Proteome of primary human foreskin fibroblasts in 2D monolayer culture (rows 1–452 of 4076)

Primary fibroblasts isolated from human foreskin skin were grown as conventional flat monolayers and metabolically labelled with heavy amino acids (SILAC). Over six days in culture, ascorbic acid was supplied to support collagen folding and secretion. In the same study these 2D cultures served as the reference for scaffold-free 3D spheroids formed with magnetic nanoparticles.

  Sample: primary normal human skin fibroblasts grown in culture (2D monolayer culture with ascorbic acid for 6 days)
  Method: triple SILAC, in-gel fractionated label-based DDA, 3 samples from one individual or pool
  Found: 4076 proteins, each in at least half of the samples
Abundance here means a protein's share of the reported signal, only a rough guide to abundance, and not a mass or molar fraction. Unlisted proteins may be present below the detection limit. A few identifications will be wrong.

AHNAK (Neuroblast differentiation-associated protein AHNAK): 4.9%; VIM (Vimentin): 4.5%; FLNA (Filamin-A): 4.2%; ACTG1 (Actin, cytoplasmic 2): 3.4%; FN1 (Fibronectin): 2.8%; TLN1 (Talin-1): 1.6%; LMNA (Prelamin-A/C): 1.5%; PKM (Pyruvate kinase PKM): 1.4%; ACTN4 (Alpha-actinin-4): 1%; VCL (Vinculin): 0.99%; ANXA2/ANXA2P2 (Annexin A2): 0.88%; EEF2 (Elongation factor 2): 0.77%; ACTN1 (Alpha-actinin-1): 0.7%; TUBB4B (Tubulin beta-4B chain): 0.7%; HSP90AB1 (Heat shock protein HSP 90-beta): 0.67%; CLTC (Clathrin heavy chain 1): 0.66%; COL12A1 (Collagen alpha-1(XII) chain): 0.65%; COL6A3 (Collagen alpha-3(VI) chain): 0.64%; EEF1A1/EEF1A1P5 (Elongation factor 1-alpha 1): 0.64%; MAP4 (Microtubule-associated protein 4): 0.64%; CALD1 (Caldesmon): 0.62%; MYH9 (Myosin-9): 0.62%; HSP90B1 (Endoplasmin): 0.59%; TUBA1A/TUBA3E (Tubulin alpha-1A chain): 0.58%.
HSPA8 (Heat shock cognate 71 kDa protein): 0.55%; GAPDH (Glyceraldehyde-3-phosphate dehydrogenase): 0.54%; IQGAP1 (Ras GTPase-activating-like protein IQGAP1): 0.54%; HSPA5 (Endoplasmic reticulum chaperone BiP): 0.51%; MSN (Moesin): 0.5%; FBLN2 (Fibulin-2): 0.47%; RRBP1 (Ribosome-binding protein 1): 0.47%; PLEC (Plectin): 0.46%; ANXA6 (Annexin A6): 0.45%; ENO1 (Alpha-enolase): 0.42%; TKT (Transketolase): 0.41%; FLNB (Filamin-B): 0.4%; P4HB (Protein disulfide-isomerase): 0.38%; DYNC1H1 (Cytoplasmic dynein 1 heavy chain 1): 0.37%; MAP1B (Microtubule-associated protein 1B): 0.36%; SPTAN1 (Spectrin alpha chain, non-erythrocytic 1): 0.35%; THBS1 (Thrombospondin-1): 0.35%; VCP (Transitional endoplasmic reticulum ATPase): 0.35%; GSN (Gelsolin): 0.34%; UBA1 (Ubiquitin-like modifier-activating enzyme 1): 0.34%; FASN (Fatty acid synthase): 0.33%; ANPEP (Aminopeptidase N): 0.33%; MVP (Major vault protein): 0.33%; ALDOA (Fructose-bisphosphate aldolase A): 0.31%.
CKAP4 (Cytoskeleton-associated protein 4): 0.3%; ANXA1 (Annexin A1): 0.29%; HDLBP (Vigilin): 0.29%; HNRNPU (Heterogeneous nuclear ribonucleoprotein U): 0.27%; HSP90AA1 (Heat shock protein HSP 90-alpha): 0.27%; LMO7 (LIM domain only protein 7): 0.26%; PDIA3 (Protein disulfide-isomerase A3): 0.26%; ACLY (ATP-citrate synthase): 0.26%; MYO1C (Unconventional myosin-Ic): 0.25%; LDHA (L-lactate dehydrogenase A chain): 0.25%; LRP1 (Prolow-density lipoprotein receptor-related protein 1): 0.25%; ITGB1 (Integrin beta-1): 0.24%; KRT7 (Keratin, type II cytoskeletal 7): 0.24%; EMILIN1 (EMILIN-1): 0.24%; CAP1 (Adenylyl cyclase-associated protein 1): 0.24%; HNRNPM (Heterogeneous nuclear ribonucleoprotein M): 0.24%; CALR (Calreticulin): 0.24%; ZYX (Zyxin): 0.23%; GANAB (Neutral alpha-glucosidase AB): 0.23%; SERPINH1 (Serpin H1): 0.22%; RTN4 (Reticulon-4): 0.21%; SND1 (Staphylococcal nuclease domain-containing protein 1): 0.21%; HSPA1B/HSPA1A (Heat shock 70 kDa protein 1B): 0.2%; COPA (Coatomer subunit alpha): 0.2%.
COL1A1 (Collagen alpha-1(I) chain): 0.2%; MARCKS (Myristoylated alanine-rich C-kinase substrate): 0.2%; PDIA4 (Protein disulfide-isomerase A4): 0.2%; MYOF (Myoferlin): 0.2%; HNRNPK (Heterogeneous nuclear ribonucleoprotein K): 0.19%; TUBB (Tubulin beta chain): 0.19%; TNC (Tenascin): 0.19%; ACTB (Actin, cytoplasmic 1): 0.19%; PRKDC (DNA-dependent protein kinase catalytic subunit): 0.19%; PLIN3 (Perilipin-3): 0.19%; HSPA4 (Heat shock 70 kDa protein 4): 0.18%; NCL (Nucleolin): 0.18%; DHX9 (ATP-dependent RNA helicase A): 0.18%; HSPG2 (Basement membrane-specific heparan sulfate proteoglycan core protein): 0.18%; KRT18 (Keratin, type I cytoskeletal 18): 0.18%; AKAP12 (A-kinase anchor protein 12): 0.17%; ANXA5 (Annexin A5): 0.17%; ESYT1 (Extended synaptotagmin-1): 0.17%; CAVIN1 (Caveolae-associated protein 1): 0.17%; ALDH1A1 (Aldehyde dehydrogenase 1A1): 0.17%; NES (Nestin): 0.17%; WDR1 (WD repeat-containing protein 1): 0.16%; KPNB1 (Importin subunit beta-1): 0.16%; CTNNA1 (Catenin alpha-1): 0.16%.
EPRS1 (Bifunctional glutamate/proline--tRNA ligase): 0.16%; ILF3 (Interleukin enhancer-binding factor 3): 0.16%; HNRNPA2B1 (Heterogeneous nuclear ribonucleoproteins A2/B1): 0.16%; UBA52/RPS27A/UBB/… (Ubiquitin-ribosomal protein eL40 fusion protein): 0.16%; LASP1 (LIM and SH3 domain protein 1): 0.16%; PLS3 (Plastin-3): 0.16%; PDCD6IP (Programmed cell death 6-interacting protein): 0.16%; DPYSL2 (Dihydropyrimidinase-related protein 2): 0.16%; IPO5 (Importin-5): 0.16%; MYLK (Myosin light chain kinase, smooth muscle): 0.16%; CTTN (Src substrate cortactin): 0.15%; CAND1 (Cullin-associated NEDD8-dissociated protein 1): 0.15%; LIMA1 (LIM domain and actin-binding protein 1): 0.15%; TPM4 (Tropomyosin alpha-4 chain): 0.15%; RNH1 (Ribonuclease inhibitor): 0.15%; SPTBN1 (Spectrin beta chain, non-erythrocytic 1): 0.15%; ITGA2 (Integrin alpha-2): 0.15%; ACTC1/ACTA2/ACTG2/… (Actin, alpha cardiac muscle 1): 0.15%; PGK1 (Phosphoglycerate kinase 1): 0.15%; MTHFD1 (C-1-tetrahydrofolate synthase, cytoplasmic): 0.15%; PDLIM5 (PDZ and LIM domain protein 5): 0.15%; TNKS1BP1 (182 kDa tankyrase-1-binding protein): 0.15%; TGM2 (Protein-glutamine gamma-glutamyltransferase 2): 0.15%; RPL4 (Large ribosomal subunit protein uL4): 0.15%.
EIF4G1 (Eukaryotic translation initiation factor 4 gamma 1): 0.14%; CSPG4 (Chondroitin sulfate proteoglycan 4): 0.14%; SEC31A (Protein transport protein Sec31A): 0.14%; ATP5F1A (ATP synthase F(1) complex subunit alpha, mitochondrial): 0.14%; FSCN1 (Fascin): 0.14%; DBN1 (Drebrin): 0.14%; AHNAK2 (Protein AHNAK2): 0.13%; YWHAZ (14-3-3 protein zeta/delta): 0.13%; SFPQ (Splicing factor, proline- and glutamine-rich): 0.13%; HYOU1 (Hypoxia up-regulated protein 1): 0.13%; HSPD1 (60 kDa heat shock protein, mitochondrial): 0.13%; AP2B1 (AP-2 complex subunit beta): 0.13%; ATP5F1B (ATP synthase F(1) complex subunit beta, mitochondrial): 0.13%; COL1A2 (Collagen alpha-2(I) chain): 0.13%; CCT8 (T-complex protein 1 subunit theta): 0.13%; AP2A1 (AP-2 complex subunit alpha-1): 0.12%; SEPTIN9 (Septin-9): 0.12%; MATR3 (Matrin-3): 0.12%; EIF4A1 (Eukaryotic initiation factor 4A-I): 0.12%; COPG1 (Coatomer subunit gamma-1): 0.12%; FBN1 (Fibrillin-1): 0.12%; PRKCSH (Glucosidase 2 subunit beta): 0.12%; ACTR3 (Actin-related protein 3): 0.11%; TXNDC5 (Thioredoxin domain-containing protein 5): 0.11%.
VARS1 (Valine--tRNA ligase): 0.11%; EEF1G (Elongation factor 1-gamma): 0.11%; HSPA9 (Stress-70 protein, mitochondrial): 0.11%; COPB2 (Coatomer subunit beta'): 0.11%; NPM1 (Nucleophosmin): 0.11%; LRPPRC (Leucine-rich PPR motif-containing protein, mitochondrial): 0.11%; G6PD (Glucose-6-phosphate 1-dehydrogenase): 0.11%; AARS1 (Alanine--tRNA ligase, cytoplasmic): 0.11%; H1-2 (Histone H1.2): 0.11%; KIF5B (Kinesin-1 heavy chain): 0.11%; LDHB (L-lactate dehydrogenase B chain): 0.11%; COL6A1 (Collagen alpha-1(VI) chain): 0.11%; YWHAE (14-3-3 protein epsilon): 0.1%; CCT2 (T-complex protein 1 subunit beta): 0.1%; RPL6 (Large ribosomal subunit protein eL6): 0.1%; CNN2 (Calponin-2): 0.1%; GDI2 (Rab GDP dissociation inhibitor beta): 0.1%; EZR (Ezrin): 0.1%; COPB1 (Coatomer subunit beta): 0.1%; RPN1 (Dolichyl-diphosphooligosaccharide--protein glycosyltransferase subunit 1): 0.1%; PPP1R12A (Protein phosphatase 1 regulatory subunit 12A): 0.1%; LMNB1 (Lamin-B1): 0.1%; XRCC5 (X-ray repair cross-complementing protein 5): 0.1%; STAT1 (Signal transducer and activator of transcription 1-alpha/beta): 0.098%.
TRIM28 (Transcription intermediary factor 1-beta): 0.097%; MRC2 (C-type mannose receptor 2): 0.097%; ATP2A2 (Sarcoplasmic/endoplasmic reticulum calcium ATPase 2): 0.096%; HK1 (Hexokinase-1): 0.096%; HADHA (Trifunctional enzyme subunit alpha, mitochondrial): 0.096%; PDIA6 (Protein disulfide-isomerase A6): 0.095%; MAP1A (Microtubule-associated protein 1A): 0.095%; NONO (Non-POU domain-containing octamer-binding protein): 0.095%; LMNB2 (Lamin-B2): 0.094%; ATP2B4 (Plasma membrane calcium-transporting ATPase 4): 0.094%; TCP1 (T-complex protein 1 subunit alpha): 0.094%; PALLD (Palladin): 0.093%; UGDH (UDP-glucose 6-dehydrogenase): 0.093%; XRCC6 (X-ray repair cross-complementing protein 6): 0.093%; KRT1 (Keratin, type II cytoskeletal 1): 0.093%; PSMD2 (26S proteasome non-ATPase regulatory subunit 2): 0.092%; FKBP10 (Peptidyl-prolyl cis-trans isomerase FKBP10): 0.092%; COL6A2 (Collagen alpha-2(VI) chain): 0.091%; KRT5 (Keratin, type II cytoskeletal 5): 0.091%; PARP1 (Poly [ADP-ribose] polymerase 1): 0.091%; CORO1C (Coronin-1C): 0.09%; CLIC1 (Chloride intracellular channel protein 1): 0.09%; PFKP (ATP-dependent 6-phosphofructokinase, platelet type): 0.089%; HNRNPH1 (Heterogeneous nuclear ribonucleoprotein H): 0.089%.
TUBB6 (Tubulin beta-6 chain): 0.089%; CSE1L (Exportin-2): 0.089%; FAM120A (Constitutive coactivator of PPAR-gamma-like protein 1): 0.088%; CCT3 (T-complex protein 1 subunit gamma): 0.088%; ASPH (Aspartyl/asparaginyl beta-hydroxylase): 0.087%; TPI1 (Triosephosphate isomerase): 0.086%; RPS3 (Small ribosomal subunit protein uS3): 0.086%; GCN1 (Stalled ribosome sensor GCN1): 0.086%; CAST (Calpastatin): 0.085%; RPL3 (Large ribosomal subunit protein uL3): 0.085%; NPEPPS (Puromycin-sensitive aminopeptidase): 0.084%; PABPC1/PABPC3 (Polyadenylate-binding protein 1): 0.084%; FERMT2 (Fermitin family homolog 2): 0.083%; SEC23A (Protein transport protein Sec23A): 0.082%; RACK1 (Small ribosomal subunit protein RACK1): 0.082%; SF3B1 (Splicing factor 3B subunit 1): 0.082%; DCTN1 (Dynactin subunit 1): 0.081%; IARS1 (Isoleucine--tRNA ligase, cytoplasmic): 0.08%; EHD2 (EH domain-containing protein 2): 0.08%; KHSRP (Far upstream element-binding protein 2): 0.08%; ATP1A1 (Sodium/potassium-transporting ATPase subunit alpha-1): 0.08%; YBX1 (Y-box-binding protein 1): 0.08%; UGGT1 (UDP-glucose:glycoprotein glucosyltransferase 1): 0.079%; H1-5 (Histone H1.5): 0.079%.
PTK7 (Inactive tyrosine-protein kinase 7): 0.078%; BASP1 (Brain acid soluble protein 1): 0.078%; SF3B2 (Splicing factor 3B subunit 2): 0.077%; SEPTIN11 (Septin-11): 0.077%; ATIC (Bifunctional purine biosynthesis protein ATIC): 0.076%; CCT4 (T-complex protein 1 subunit delta): 0.076%; DDX3X (ATP-dependent RNA helicase DDX3X): 0.076%; EIF3A (Eukaryotic translation initiation factor 3 subunit A): 0.076%; RPSA (Small ribosomal subunit protein uS2): 0.076%; VAT1 (Synaptic vesicle membrane protein VAT-1 homolog): 0.075%; CAPN2 (Calpain-2 catalytic subunit): 0.075%; CAD (Multifunctional protein CAD): 0.075%; PCBP2 (Poly(rC)-binding protein 2): 0.075%; MDH2 (Malate dehydrogenase, mitochondrial): 0.074%; DDX5 (Probable ATP-dependent RNA helicase DDX5): 0.072%; NIBAN2 (Protein Niban 2): 0.072%; HNRNPA1/HNRNPA1L2 (Heterogeneous nuclear ribonucleoprotein A1): 0.071%; PCBP1 (Poly(rC)-binding protein 1): 0.071%; CCT6A (T-complex protein 1 subunit zeta): 0.07%; DDX17 (Probable ATP-dependent RNA helicase DDX17): 0.07%; PSMD1 (26S proteasome non-ATPase regulatory subunit 1): 0.07%; STIP1 (Stress-induced-phosphoprotein 1): 0.07%; SEPTIN7 (Septin-7): 0.07%; DYNC1I2 (Cytoplasmic dynein 1 intermediate chain 2): 0.069%.
SF3B3 (Splicing factor 3B subunit 3): 0.069%; RPL5 (Large ribosomal subunit protein uL18): 0.068%; KANK2 (KN motif and ankyrin repeat domain-containing protein 2): 0.068%; RPL7A (Large ribosomal subunit protein eL8): 0.067%; TARS1 (Threonine--tRNA ligase 1, cytoplasmic): 0.067%; CAPN1 (Calpain-1 catalytic subunit): 0.067%; TNS1 (Tensin-1): 0.066%; HNRNPL (Heterogeneous nuclear ribonucleoprotein L): 0.066%; RPL7 (Large ribosomal subunit protein uL30): 0.066%; HSPB1 (Heat shock protein beta-1): 0.065%; ANXA11 (Annexin A11): 0.065%; FHL1 (Four and a half LIM domains protein 1): 0.065%; SEC24D (Protein transport protein Sec24D): 0.065%; CCT7 (T-complex protein 1 subunit eta): 0.065%; RPS3A (Small ribosomal subunit protein eS1): 0.065%; SYNCRIP (Heterogeneous nuclear ribonucleoprotein Q): 0.064%; UPF1 (Regulator of nonsense transcripts 1): 0.064%; CANX (Calnexin): 0.064%; LARS1 (Leucine--tRNA ligase, cytoplasmic): 0.064%; DDB1 (DNA damage-binding protein 1): 0.063%; GARS1 (Glycine--tRNA ligase): 0.063%; AHCY (Adenosylhomocysteinase): 0.062%; CFL1 (Cofilin-1): 0.062%; HSPA6 (Heat shock 70 kDa protein 6): 0.062%.
GPI (Glucose-6-phosphate isomerase): 0.062%; MPRIP (Myosin phosphatase Rho-interacting protein): 0.062%; TPP2 (Tripeptidyl-peptidase 2): 0.062%; PDLIM7 (PDZ and LIM domain protein 7): 0.062%; PA2G4 (Proliferation-associated protein 2G4): 0.061%; RPL8 (Large ribosomal subunit protein uL2): 0.061%; SNRNP200 (U5 small nuclear ribonucleoprotein 200 kDa helicase): 0.06%; SEPTIN2 (Septin-2): 0.06%; UBAP2L (Ubiquitin-associated protein 2-like): 0.059%; TP53BP1 (TP53-binding protein 1): 0.059%; SF3A1 (Splicing factor 3A subunit 1): 0.058%; EEF1D (Elongation factor 1-delta): 0.058%; RPLP0/RPLP0P6 (Large ribosomal subunit protein uL10): 0.058%; EPB41L2 (Band 4.1-like protein 2): 0.058%; GFPT1 (Glutamine--fructose-6-phosphate aminotransferase [isomerizing] 1): 0.058%; ARCN1 (Coatomer subunit delta): 0.058%; FUS (RNA-binding protein FUS): 0.057%; CTNND1 (Catenin delta-1): 0.057%; VPS35 (Vacuolar protein sorting-associated protein 35): 0.057%; PPP2R1A (Serine/threonine-protein phosphatase 2A 65 kDa regulatory subunit A alpha isoform): 0.056%; IDH1 (Isocitrate dehydrogenase [NADP] cytoplasmic): 0.056%; EIF3B (Eukaryotic translation initiation factor 3 subunit B): 0.056%; QARS1 (Glutamine--tRNA ligase): 0.056%; HSPH1 (Heat shock protein 105 kDa): 0.056%.
SLC25A6 (ADP/ATP translocase 3): 0.055%; IFI16 (Gamma-interferon-inducible protein 16): 0.055%; TUBB3 (Tubulin beta-3 chain): 0.055%; USO1 (General vesicular transport factor p115): 0.055%; HNRNPD (Heterogeneous nuclear ribonucleoprotein D0): 0.055%; IMMT (MICOS complex subunit MIC60): 0.054%; HP1BP3 (Heterochromatin protein 1-binding protein 3): 0.054%; EIF2S3/EIF2S3B (Eukaryotic translation initiation factor 2 subunit 3): 0.054%; RANBP2 (E3 SUMO-protein ligase RanBP2): 0.053%; ARPC1B (Actin-related protein 2/3 complex subunit 1B): 0.053%; CD44 (CD44 antigen): 0.053%; FUBP1 (Far upstream element-binding protein 1): 0.053%; MYO1B (Unconventional myosin-Ib): 0.052%; UTRN (Utrophin): 0.052%; HNRNPUL2 (Heterogeneous nuclear ribonucleoprotein U-like protein 2): 0.051%; CTNNB1 (Catenin beta-1): 0.051%; PTBP1 (Polypyrimidine tract-binding protein 1): 0.051%; HUWE1 (E3 ubiquitin-protein ligase HUWE1): 0.051%; P3H1 (Prolyl 3-hydroxylase 1): 0.051%; HNRNPA3 (Heterogeneous nuclear ribonucleoprotein A3): 0.051%; PRPF8 (Pre-mRNA-processing-splicing factor 8): 0.05%; CALU (Calumenin): 0.05%; CNN3 (Calponin-3): 0.05%; ALDH7A1 (Alpha-aminoadipic semialdehyde dehydrogenase): 0.05%.
ADH5 (Alcohol dehydrogenase class-3): 0.05%; HSD17B4 (Peroxisomal multifunctional enzyme type 2): 0.05%; TUFM (Elongation factor Tu, mitochondrial): 0.05%; PYGL (Glycogen phosphorylase, liver form): 0.049%; PAPSS2 (Bifunctional 3'-phosphoadenosine 5'-phosphosulfate synthase 2): 0.049%; CDC37 (Hsp90 co-chaperone Cdc37): 0.049%; CCT5 (T-complex protein 1 subunit epsilon): 0.049%; ACO2 (Aconitate hydratase, mitochondrial): 0.049%; IPO7 (Importin-7): 0.049%; RAD23B (UV excision repair protein RAD23 homolog B): 0.048%; GTF2I (General transcription factor II-I): 0.048%; RPS2 (Small ribosomal subunit protein uS5): 0.048%; LAMC1 (Laminin subunit gamma-1): 0.048%; RPS6 (Small ribosomal subunit protein eS6): 0.047%; RARS1 (Arginine--tRNA ligase, cytoplasmic): 0.047%; PSMC2 (26S proteasome regulatory subunit 7): 0.047%; MDH1 (Malate dehydrogenase, cytoplasmic): 0.047%; NSF (Vesicle-fusing ATPase): 0.047%; GLG1 (Golgi apparatus protein 1): 0.047%; RPL13 (Large ribosomal subunit protein eL13): 0.047%; KRT19 (Keratin, type I cytoskeletal 19): 0.047%; USP5 (Ubiquitin carboxyl-terminal hydrolase 5): 0.047%; RPS4X (Small ribosomal subunit protein eS4, X isoform): 0.047%; DPYSL3 (Dihydropyrimidinase-related protein 3): 0.047%.
HNRNPC (Heterogeneous nuclear ribonucleoproteins C1/C2): 0.046%; TRIM25 (E3 ubiquitin/ISG15 ligase TRIM25): 0.046%; PYGB (Glycogen phosphorylase, brain form): 0.046%; ACTR2 (Actin-related protein 2): 0.046%; DBNL (Drebrin-like protein): 0.045%; DDX1 (ATP-dependent RNA helicase DDX1): 0.045%; FHL2 (Four and a half LIM domains protein 2): 0.045%; SUPT16H (FACT complex subunit SPT16): 0.044%; INF2 (Inverted formin-2): 0.044%; RANGAP1 (Ran GTPase-activating protein 1): 0.044%; MCM3 (DNA replication licensing factor MCM3): 0.044%; GBE1 (1,4-alpha-glucan-branching enzyme): 0.043%; SAFB (Scaffold attachment factor B1): 0.043%; PITRM1 (Presequence protease, mitochondrial): 0.043%; FLII (Protein flightless-1 homolog): 0.043%; HADHB (Trifunctional enzyme subunit beta, mitochondrial): 0.042%; PHGDH (D-3-phosphoglycerate dehydrogenase): 0.042%; DARS1 (Aspartate--tRNA ligase, cytoplasmic): 0.042%; CAPZB (F-actin-capping protein subunit beta): 0.042%; PGD (6-phosphogluconate dehydrogenase, decarboxylating): 0.041%; CD109 (CD109 antigen): 0.041%; LPP (Lipoma-preferred partner): 0.041%; VDAC1 (Non-selective voltage-gated ion channel VDAC1): 0.041%; EGFR (Epidermal growth factor receptor): 0.041%.
LAMP1 (Lysosome-associated membrane glycoprotein 1): 0.041%; GART (Trifunctional purine biosynthetic protein adenosine-3): 0.041%; UBR4 (E3 ubiquitin-protein ligase UBR4): 0.041%; MARS1 (Methionine--tRNA ligase, cytoplasmic): 0.041%; TAGLN (Transgelin): 0.041%; NUMA1 (Nuclear mitotic apparatus protein 1): 0.04%; RBMX (RNA-binding motif protein, X chromosome): 0.04%; UGP2 (UTP--glucose-1-phosphate uridylyltransferase): 0.04%; ALDH9A1 (4-trimethylaminobutyraldehyde dehydrogenase): 0.04%; SEC24C (Protein transport protein Sec24C): 0.04%; STAT3 (Signal transducer and activator of transcription 3): 0.039%; CCAR2 (Cell cycle and apoptosis regulator protein 2): 0.039%; VDAC2 (Non-selective voltage-gated ion channel VDAC2): 0.039%; ARHGDIA (Rho GDP-dissociation inhibitor 1): 0.038%; ACADVL (Very long-chain specific acyl-CoA dehydrogenase, mitochondrial): 0.038%; MCM2 (DNA replication licensing factor MCM2): 0.038%; CYFIP1 (Cytoplasmic FMR1-interacting protein 1): 0.038%; HNRNPR (Heterogeneous nuclear ribonucleoprotein R): 0.038%; MCM6 (DNA replication licensing factor MCM6): 0.038%; CTSB (Cathepsin B): 0.038%; ITGAV (Integrin alpha-V): 0.038%; PRRC2C (Protein PRRC2C): 0.038%; EFTUD2 (116 kDa U5 small nuclear ribonucleoprotein component): 0.038%; FKBP9 (Peptidyl-prolyl cis-trans isomerase FKBP9): 0.037%.
RBM14 (RNA-binding protein 14): 0.037%; AP2M1 (AP-2 complex subunit mu): 0.037%; CD248 (Endosialin): 0.037%; DSP (Desmoplakin): 0.037%; MXRA5 (Matrix-remodeling-associated protein 5): 0.037%; RPN2 (Dolichyl-diphosphooligosaccharide--protein glycosyltransferase subunit 2): 0.037%; YWHAQ (14-3-3 protein theta): 0.037%; LRRC59 (Leucine-rich repeat-containing protein 59): 0.036%; EIF4G2 (Eukaryotic translation initiation factor 4 gamma 2): 0.036%; PAICS (Bifunctional phosphoribosylaminoimidazole carboxylase/phosphoribosylaminoimidazole succinocarboxamide synthetase): 0.036%; TMPO (Lamina-associated polypeptide 2, isoform alpha): 0.036%; DHX15 (ATP-dependent RNA helicase DHX15): 0.036%; PSMD3 (26S proteasome non-ATPase regulatory subunit 3): 0.036%; GNB2 (Guanine nucleotide-binding protein G(I)/G(S)/G(T) subunit beta-2): 0.036%; PRMT1 (Protein arginine N-methyltransferase 1): 0.036%; CKAP5 (Cytoskeleton-associated protein 5): 0.036%; CORO1B (Coronin-1B): 0.035%; FBLN1 (Fibulin-1): 0.035%; OGDH (2-oxoglutarate dehydrogenase complex component E1): 0.035%; XPO1 (Exportin-1): 0.035%; HNRNPUL1 (Heterogeneous nuclear ribonucleoprotein U-like protein 1): 0.035%; SRRT (Serrate RNA effector molecule homolog): 0.034%; TJP1 (Tight junction protein 1): 0.034%; GLUD1/GLUD2 (Glutamate dehydrogenase 1, mitochondrial): 0.034%.
DNM2 (Dynamin-2): 0.034%; IGF2R (Cation-independent mannose-6-phosphate receptor): 0.034%; TALDO1 (Transaldolase): 0.034%; TFRC (Transferrin receptor protein 1): 0.034%; PALM2AKAP2 (PALM2-AKAP2 fusion protein): 0.034%; HARS1 (Histidine--tRNA ligase, cytoplasmic): 0.034%; ALDOC (Fructose-bisphosphate aldolase C): 0.034%; FH (Fumarate hydratase, mitochondrial): 0.034%; BCAR3 (Breast cancer anti-estrogen resistance protein 3): 0.033%; IDH2 (Isocitrate dehydrogenase [NADP], mitochondrial): 0.033%; PML (Protein PML): 0.033%; AEBP1 (Adipocyte enhancer-binding protein 1): 0.033%; RAN (GTP-binding nuclear protein Ran): 0.033%; EDC4 (Enhancer of mRNA-decapping protein 4): 0.033%; CNDP2 (Cytosolic non-specific dipeptidase): 0.033%; LUZP1 (Leucine zipper protein 1): 0.033%; PSMD11 (26S proteasome non-ATPase regulatory subunit 11): 0.033%; CHD4 (Chromodomain-helicase-DNA-binding protein 4): 0.033%; ARPC2 (Actin-related protein 2/3 complex subunit 2): 0.033%; UBA6 (Ubiquitin-like modifier-activating enzyme 6): 0.033%; EHD1 (EH domain-containing protein 1): 0.033%; HCFC1 (Host cell factor 1): 0.033%; CS (Citrate synthase, mitochondrial): 0.033%; EIF4A3 (Eukaryotic initiation factor 4A-III): 0.033%.
CSDE1 (Cold shock domain-containing protein E1): 0.033%; ECPAS (Proteasome adapter and scaffold protein ECM29): 0.033%; EIF2S1 (Eukaryotic translation initiation factor 2 subunit 1): 0.032%; KRT6A/KRT6C (Keratin, type II cytoskeletal 6A): 0.032%; NAA15 (N-alpha-acetyltransferase 15, NatA auxiliary subunit): 0.032%; RNPEP (Aminopeptidase B): 0.032%; CD63 (CD63 antigen): 0.032%; SEC61A1/SEC61A2 (Protein transport protein Sec61 subunit alpha isoform 1): 0.032%; DPP3 (Dipeptidyl peptidase 3): 0.032%; SLC3A2 (Amino acid transporter heavy chain SLC3A2): 0.032%; SARS1 (Serine--tRNA ligase, cytoplasmic): 0.032%; RTCB (RNA-splicing ligase RtcB homolog): 0.032%; NOMO2/NOMO3 (BOS complex subunit NOMO2): 0.032%; SERBP1 (SERPINE1 mRNA-binding protein 1): 0.031%; PLCB3 (1-phosphatidylinositol 4,5-bisphosphate phosphodiesterase beta-3): 0.031%; ABCF1 (ATP-binding cassette sub-family F member 1): 0.031%; H2BC13/H2BC14/H2BC15/… (Histone H2B type 1-L): 0.031%; MCM5 (DNA replication licensing factor MCM5): 0.031%; STRAP (Serine-threonine kinase receptor-associated protein): 0.031%; YARS1 (Tyrosine--tRNA ligase, cytoplasmic): 0.031%.

Near the top sit cytoskeletal and adhesion proteins typical of spread, adherent mesenchymal cells, including vimentin, filamins, talin-1, vinculin and alpha-actinins. Extracellular matrix proteins also rank high: fibronectin, collagens XII and VI, fibulin-2 and thrombospondin-1, consistent with fibroblasts depositing matrix under ascorbate. The sample is whole cells together with their deposited matrix, not purified extracellular matrix. The three replicates are repeat cultures of cells from a single donor, not separate individuals.